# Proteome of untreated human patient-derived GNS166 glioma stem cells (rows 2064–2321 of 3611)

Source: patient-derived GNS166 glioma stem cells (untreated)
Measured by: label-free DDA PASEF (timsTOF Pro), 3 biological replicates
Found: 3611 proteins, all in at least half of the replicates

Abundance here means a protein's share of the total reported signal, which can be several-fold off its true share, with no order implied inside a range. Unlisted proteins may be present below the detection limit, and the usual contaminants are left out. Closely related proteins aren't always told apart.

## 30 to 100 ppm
AACS (Acetoacetyl-CoA synthetase) [Q86V21]
AASDHPPT (L-aminoadipate-semialdehyde dehydrogenase-phosphopantetheinyl transferase) [Q9NRN7]
ACBD3 (Golgi resident protein GCP60) [Q9H3P7]
ADAM10 (Disintegrin and metalloproteinase domain-containing protein 10) [O14672]
ADAM9 (Disintegrin and metalloproteinase domain-containing protein 9) [Q13443]
ADARB1 (Double-stranded RNA-specific editase 1) [P78563]
AFF4 (AF4/FMR2 family member 4) [Q9UHB7]
AGO2 (Protein argonaute-2) [Q9UKV8]
AHCYL1 (S-adenosylhomocysteine hydrolase-like protein 1) [O43865]
AHCYL2 (Adenosylhomocysteinase 3) [Q96HN2]
AHNAK2 (Protein AHNAK2) [Q8IVF2]
AKAP8L (A-kinase anchor protein 8-like) [Q9ULX6]
AKR1A1 (Aldo-keto reductase family 1 member A1) [P14550]
ALDH4A1 (Delta-1-pyrroline-5-carboxylate dehydrogenase, mitochondrial) [P30038]
ANAPC4 (Anaphase-promoting complex subunit 4) [Q9UJX5]
APAF1 (Apoptotic protease-activating factor 1) [O14727]
ARFIP1 (Arfaptin-1) [P53367]
ARIH1 (E3 ubiquitin-protein ligase ARIH1) [Q9Y4X5]
ARL8A (ADP-ribosylation factor-like protein 8A) [Q96BM9]
ARMCX2 (Armadillo repeat-containing X-linked protein 2) [Q7L311]
ATAD1 (Outer mitochondrial transmembrane helix translocase) [Q8NBU5]
ATAD3B (ATPase family AAA domain-containing protein 3B) [Q5T9A4]
ATL2 (Atlastin-2) [Q8NHH9]
ATP5F1D (ATP synthase F(1) complex subunit delta, mitochondrial) [P30049]
ATP5MJ (ATP synthase F(0) complex subunit j, mitochondrial) [P56378]
ATP6V0A2 (V-type proton ATPase 116 kDa subunit a 2) [Q9Y487]
ATP6V1E1 (V-type proton ATPase subunit E 1) [P36543]
ATRX (Transcriptional regulator ATRX) [P46100]
ATXN2L (Ataxin-2-like protein) [Q8WWM7]
AVL9 (Late secretory pathway protein AVL9 homolog) [Q8NBF6]
BCL2L13 (Bcl-2-like protein 13) [Q9BXK5]
BICD2 (Protein bicaudal D homolog 2) [Q8TD16]
BIN1 (Myc box-dependent-interacting protein 1) [O00499]
BNIP1 (Vesicle transport protein SEC20) [Q12981]
BOP1 (Ribosome biogenesis protein BOP1) [Q14137]
BRAT1 (Integrator complex assembly factor BRAT1) [Q6PJG6]
BRD3 (Bromodomain-containing protein 3) [Q15059]
BRD4 (Bromodomain-containing protein 4) [O60885]
CAPNS1 (Calpain small subunit 1) [P04632]
CARS2 (Probable cysteine--tRNA ligase, mitochondrial) [Q9HA77]
CAVIN3 (Caveolae-associated protein 3) [Q969G5]
CBR3 (Carbonyl reductase [NADPH] 3) [O75828]
CC2D1A (Coiled-coil and C2 domain-containing protein 1A) [Q6P1N0]
CDC16 (Cell division cycle protein 16 homolog) [Q13042]
CDK5 (Cyclin-dependent kinase 5) [Q00535]
CDS2 (Phosphatidate cytidylyltransferase 2) [O95674]
CEP97 (Centrosomal protein of 97 kDa) [Q8IW35]
CHAF1A (Chromatin assembly factor 1 subunit A) [Q13111]
CHD8 (Chromodomain-helicase-DNA-binding protein 8) [Q9HCK8]
CHID1 (Chitinase domain-containing protein 1) [Q9BWS9]
CHORDC1 (Cysteine and histidine-rich domain-containing protein 1) [Q9UHD1]
CISD1 (CDGSH iron-sulfur domain-containing protein 1) [Q9NZ45]
CIT (Citron Rho-interacting kinase) [O14578]
CLINT1 (Clathrin interactor 1) [Q14677]
CLPB (Mitochondrial disaggregase) [Q9H078]
CNOT10 (CCR4-NOT transcription complex subunit 10) [Q9H9A5]
COMMD9 (COMM domain-containing protein 9) [Q9P000]
COX6A1 (Cytochrome c oxidase subunit 6A1, mitochondrial) [P12074]
CTBP1 (C-terminal-binding protein 1) [Q13363]
CTTNBP2NL (CTTNBP2 N-terminal-like protein) [Q9P2B4]
CYB5R2 (NADH-cytochrome b5 reductase 2) [Q6BCY4]
DCPS (m7GpppX diphosphatase) [Q96C86]
DDRGK1 (DDRGK domain-containing protein 1) [Q96HY6]
DDX27 (Probable ATP-dependent RNA helicase DDX27) [Q96GQ7]
DDX41 (Probable ATP-dependent RNA helicase DDX41) [Q9UJV9]
DDX52 (Probable ATP-dependent RNA helicase DDX52) [Q9Y2R4]
DHX38 (Pre-mRNA-splicing factor ATP-dependent RNA helicase PRP16) [Q92620]
DIP2B (Disco-interacting protein 2 homolog B) [Q9P265]
ECH1 (Delta(3,5)-Delta(2,4)-dienoyl-CoA isomerase, mitochondrial) [Q13011]
EEFSEC (Selenocysteine-specific elongation factor) [P57772]
EHHADH (Peroxisomal bifunctional enzyme) [Q08426]
EIF3I (Eukaryotic translation initiation factor 3 subunit I) [Q13347]
EIF4A2 (Eukaryotic initiation factor 4A-II) [Q14240]
EPN1 (Epsin-1) [Q9Y6I3]
EPS15 (Epidermal growth factor receptor substrate 15) [P42566]
EPS15L1 (Epidermal growth factor receptor substrate 15-like 1) [Q9UBC2]
ERI3 (ERI1 exoribonuclease 3) [O43414]
EXOC5 (Exocyst complex component 5) [O00471]
EXOC7 (Exocyst complex component 7) [Q9UPT5]
EXOSC10 (Exosome complex component 10) [Q01780]
EXT2 (Exostosin-2) [Q93063]
FAM91A1 (Protein FAM91A1) [Q658Y4]
FASTKD5 (FAST kinase domain-containing protein 5, mitochondrial) [Q7L8L6]
FHL2 (Four and a half LIM domains protein 2) [Q14192]
FN3KRP (Ketosamine-3-kinase) [Q9HA64]
FNDC3B (Fibronectin type III domain-containing protein 3B) [Q53EP0]
GAS6 (Growth arrest-specific protein 6) [Q14393]
GBP1 (Guanylate-binding protein 1) [P32455]
GFM2 (Ribosome-releasing factor 2, mitochondrial) [Q969S9]
GIPC1 (PDZ domain-containing protein GIPC1) [O14908]
GLRX3 (Glutaredoxin-3) [O76003]
GLT8D1 (Glycosyltransferase 8 domain-containing protein 1) [Q68CQ7]
GNG10 (Guanine nucleotide-binding protein G(I)/G(S)/G(O) subunit gamma-10) [P50151]
GNL1 (Guanine nucleotide-binding protein-like 1) [P36915]
GNL2 (Nucleolar GTP-binding protein 2) [Q13823]
GNL3L (Guanine nucleotide-binding protein-like 3-like protein) [Q9NVN8]
GNPDA2 (Glucosamine-6-phosphate deaminase 2) [Q8TDQ7]
GSK3A (Glycogen synthase kinase-3 alpha) [P49840]
GTPBP10 (GTP-binding protein 10) [A4D1E9]
HARS2 (Histidine--tRNA ligase, mitochondrial) [P49590]
HERC4 (Probable E3 ubiquitin-protein ligase HERC4) [Q5GLZ8]
HEXB (Beta-hexosaminidase subunit beta) [P07686]
HMGCL (Hydroxymethylglutaryl-CoA lyase, mitochondrial) [P35914]
HPSE (Heparanase) [Q9Y251]
ICMT (Protein-S-isoprenylcysteine O-methyltransferase) [O60725]
IFI16 (Gamma-interferon-inducible protein 16) [Q16666]
IQGAP2 (Ras GTPase-activating-like protein IQGAP2) [Q13576]
ISYNA1 (Inositol-3-phosphate synthase 1) [Q9NPH2]
ITGA2 (Integrin alpha-2) [P17301]
ITPA (Inosine triphosphate pyrophosphatase) [Q9BY32]
IVNS1ABP (Influenza virus NS1A-binding protein) [Q9Y6Y0]
JUN (Transcription factor Jun) [P05412]
KAT7 (Histone acetyltransferase KAT7) [O95251]
KDM3B (Lysine-specific demethylase 3B) [Q7LBC6]
KIDINS220 (Kinase D-interacting substrate of 220 kDa) [Q9ULH0]
KIF2C (Kinesin-like protein KIF2C) [Q99661]
LAMB2 (Laminin subunit beta-2) [P55268]
LARP4 (La-related protein 4) [Q71RC2]
LARP7 (La-related protein 7) [Q4G0J3]
LRBA (Lipopolysaccharide-responsive and beige-like anchor protein) [P50851]
LRWD1 (Leucine-rich repeat and WD repeat-containing protein 1) [Q9UFC0]
LYAR (Cell growth-regulating nucleolar protein) [Q9NX58]
MAIP1 (m-AAA protease-interacting protein 1, mitochondrial) [Q8WWC4]
MAP1LC3B (Microtubule-associated protein 1 light chain 3 beta) [Q9GZQ8]
MAP2K4 (Dual specificity mitogen-activated protein kinase kinase 4) [P45985]
MAP7D1 (MAP7 domain-containing protein 1) [Q3KQU3]
MAPK9 (Mitogen-activated protein kinase 9) [P45984]
MED30 (Mediator of RNA polymerase II transcription subunit 30) [Q96HR3]
MGST3 (Glutathione S-transferase 3, mitochondrial) [O14880]
MID1 (E3 ubiquitin-protein ligase Midline-1) [O15344]
MRPL16 (Large ribosomal subunit protein uL16m) [Q9NX20]
MRPL22 (Large ribosomal subunit protein uL22m) [Q9NWU5]
MRPL24 (Large ribosomal subunit protein uL24m) [Q96A35]
MRPL33 (Large ribosomal subunit protein bL33m) [O75394]
MRPL44 (Large ribosomal subunit protein mL44) [Q9H9J2]
MRPL45 (Large ribosomal subunit protein mL45) [Q9BRJ2]
MRPL48 (Large ribosomal subunit protein mL48) [Q96GC5]
MRPS11 (Small ribosomal subunit protein uS11m) [P82912]
MRPS2 (Small ribosomal subunit protein uS2m) [Q9Y399]
MRPS25 (Small ribosomal subunit protein mS25) [P82663]
MSI1 (RNA-binding protein Musashi homolog 1) [O43347]
MTCL2 (Microtubule cross-linking factor 2) [O94964]
MTOR (Serine/threonine-protein kinase mTOR) [P42345]
MVD (Diphosphomevalonate decarboxylase) [P53602]
MYO1E (Unconventional myosin-Ie) [Q12965]
NCKIPSD (NCK-interacting protein with SH3 domain) [Q9NZQ3]
NDUFA8 (NADH dehydrogenase [ubiquinone] 1 alpha subcomplex subunit 8) [P51970]
NDUFAF4 (NADH dehydrogenase [ubiquinone] 1 alpha subcomplex assembly factor 4) [Q9P032]
NDUFB10 (NADH dehydrogenase [ubiquinone] 1 beta subcomplex subunit 10) [O96000]
NDUFB6 (NADH dehydrogenase [ubiquinone] 1 beta subcomplex subunit 6) [O95139]
NELFE (Negative elongation factor E) [P18615]
NIBAN1 (Protein Niban 1) [Q9BZQ8]
NNMT (Nicotinamide N-methyltransferase) [P40261]
NOL6 (Nucleolar protein 6) [Q9H6R4]
NRM (Nurim) [Q8IXM6]
NT5C3A (Cytosolic 5'-nucleotidase 3A) [Q9H0P0]
NUDT5 (ADP-sugar pyrophosphatase) [Q9UKK9]
NUP35 (Nucleoporin NUP35) [Q8NFH5]
ORC4 (Origin recognition complex subunit 4) [O43929]
ORC5 (Origin recognition complex subunit 5) [O43913]
PABPN1 (Polyadenylate-binding protein 2) [Q86U42]
PBXIP1 (Pre-B-cell leukemia transcription factor-interacting protein 1) [Q96AQ6]
PEX3 (Peroxisomal biogenesis factor 3) [P56589]
PFDN5 (Prefoldin subunit 5) [Q99471]
PMPCB (Mitochondrial-processing peptidase subunit beta) [O75439]
PODXL (Podocalyxin) [O00592]
PPFIA1 (Liprin-alpha-1) [Q13136]
PPP2CA (Serine/threonine-protein phosphatase 2A catalytic subunit alpha isoform) [P67775]
PPP4R3A (Serine/threonine-protein phosphatase 4 regulatory subunit 3A) [Q6IN85]
PPP6C (Serine/threonine-protein phosphatase 6 catalytic subunit) [O00743]
PPWD1 (Peptidylprolyl isomerase domain and WD repeat-containing protein 1) [Q96BP3]
PRRC2A (Protein PRRC2A) [P48634]
PSPH (Phosphoserine phosphatase) [P78330]
PTGFRN (Prostaglandin F2 receptor negative regulator) [Q9P2B2]
PTP4A1 (Protein tyrosine phosphatase type IVA 1) [Q93096]
PTPN12 (Tyrosine-protein phosphatase non-receptor type 12) [Q05209]
PTPN23 (Tyrosine-protein phosphatase non-receptor type 23) [Q9H3S7]
PWP2 (Periodic tryptophan protein 2 homolog) [Q15269]
PYCR1 (Pyrroline-5-carboxylate reductase 1, mitochondrial) [P32322]
QSOX2 (Sulfhydryl oxidase 2) [Q6ZRP7]
RAB11B (Ras-related protein Rab-11B) [Q15907]
RAB3GAP1 (Rab3 GTPase-activating protein catalytic subunit) [Q15042]
RAB4A (Ras-related protein Rab-4A) [P20338]
RAB8B (Ras-related protein Rab-8B) [Q92930]
RARS2 (Probable arginine--tRNA ligase, mitochondrial) [Q5T160]
RBM17 (Splicing factor 45) [Q96I25]
RBM26 (RNA-binding protein 26) [Q5T8P6]
RBM28 (RNA-binding protein 28) [Q9NW13]
RETREG3 (Reticulophagy regulator 3) [Q86VR2]
RFC2 (Replication factor C subunit 2) [P35250]
RHBDD2 (Rhomboid domain-containing protein 2) [Q6NTF9]
RHOT1 (Mitochondrial Rho GTPase 1) [Q8IXI2]
RIF1 (Telomere-associated protein RIF1) [Q5UIP0]
RIPK1 (Receptor-interacting serine/threonine-protein kinase 1) [Q13546]
RMDN1 (Regulator of microtubule dynamics protein 1) [Q96DB5]
ROCK2 (Rho-associated protein kinase 2) [O75116]
RRP7A (Ribosomal RNA-processing protein 7 homolog A) [Q9Y3A4]
RRP9 (U3 small nucleolar RNA-interacting protein 2) [O43818]
RRS1 (Ribosome biogenesis regulatory protein homolog) [Q15050]
SAFB2 (Scaffold attachment factor B2) [Q14151]
SBNO1 (Protein strawberry notch homolog 1) [A3KN83]
SCAMP1 (Secretory carrier-associated membrane protein 1) [O15126]
SCPEP1 (Retinoid-inducible serine carboxypeptidase) [Q9HB40]
SETD3 (Actin-histidine N-methyltransferase) [Q86TU7]
SHMT1 (Serine hydroxymethyltransferase, cytosolic) [P34896]
SLC12A9 (Solute carrier family 12 member 9) [Q9BXP2]
SLC1A4 (Neutral amino acid transporter A) [P43007]
SLC39A14 (Metal cation symporter ZIP14) [Q15043]
SLTM (SAFB-like transcription modulator) [Q9NWH9]
SMAD4 (Mothers against decapentaplegic homolog 4) [Q13485]
SMARCA2 (SWI/SNF-related matrix-associated actin-dependent regulator of chromatin subfamily A member 2) [P51531]
SNRNP40 (U5 small nuclear ribonucleoprotein 40 kDa protein) [Q96DI7]
SNRPC (U1 small nuclear ribonucleoprotein C) [P09234]
SNX17 (Sorting nexin-17) [Q15036]
SOD3 (Extracellular superoxide dismutase [Cu-Zn]) [P08294]
SPAG9 (C-Jun-amino-terminal kinase-interacting protein 4) [O60271]
SQLE (Squalene monooxygenase) [Q14534]
SRSF5 (Serine/arginine-rich splicing factor 5) [Q13243]
STAG2 (Cohesin subunit SA-2) [Q8N3U4]
STRN (Striatin) [O43815]
STXBP1 (Syntaxin-binding protein 1) [P61764]
SYPL1 (Synaptophysin-like protein 1) [Q16563]
TACC1 (Transforming acidic coiled-coil-containing protein 1) [O75410]
TARS2 (Threonine--tRNA ligase, mitochondrial) [Q9BW92]
TBCB (Tubulin-folding cofactor B) [Q99426]
TBK1 (Serine/threonine-protein kinase TBK1) [Q9UHD2]
TDP1 (Tyrosyl-DNA phosphodiesterase 1) [Q9NUW8]
TFB1M (Dimethyladenosine transferase 1, mitochondrial) [Q8WVM0]
TMEM120A (Transmembrane protein 120A) [Q9BXJ8]
TMEM192 (Transmembrane protein 192) [Q8IY95]
TMEM205 (Transmembrane protein 205) [Q6UW68]
TMEM68 (DGAT1/2-independent enzyme synthesizing storage lipids) [Q96MH6]
TMOD3 (Tropomodulin-3) [Q9NYL9]
TMX4 (Thioredoxin-related transmembrane protein 4) [Q9H1E5]
TOMM20 (Mitochondrial import receptor subunit TOM20 homolog) [Q15388]
TOR1AIP1 (Torsin-1A-interacting protein 1) [Q5JTV8]
TOR1AIP2 (Torsin-1A-interacting protein 2) [Q8NFQ8]
TRIM16 (Tripartite motif-containing protein 16) [O95361]
TRIP12 (E3 ubiquitin-protein ligase TRIP12) [Q14669]
TRRAP (Transformation/transcription domain-associated protein) [Q9Y4A5]
TSNAX (Translin-associated protein X) [Q99598]
TTI1 (TELO2-interacting protein 1 homolog) [O43156]
TUBB8 (Tubulin beta-8 chain) [Q3ZCM7]
TXLNA (Alpha-taxilin) [P40222]
UBAP2 (Ubiquitin-associated protein 2) [Q5T6F2]
UBE2S (Ubiquitin-conjugating enzyme E2 S) [Q16763]
UBXN4 (UBX domain-containing protein 4) [Q92575]
UCHL3 (Ubiquitin carboxyl-terminal hydrolase isozyme L3) [P15374]
UFSP2 (Ufm1-specific protease 2) [Q9NUQ7]
UPF2 (Regulator of nonsense transcripts 2) [Q9HAU5]
UQCRB (Cytochrome b-c1 complex subunit 7) [P14927]
VPS4B (Vacuolar protein sorting-associated protein 4B) [O75351]
WDR5 (WD repeat-containing protein 5) [P61964]
WDR75 (WD repeat-containing protein 75) [Q8IWA0]
ZFPL1 (Zinc finger protein-like 1) [O95159]
ZNF512 (Zinc finger protein 512) [Q96ME7]
ZNF830 (Zinc finger protein 830) [Q96NB3]
ZYX (Zyxin) [Q15942]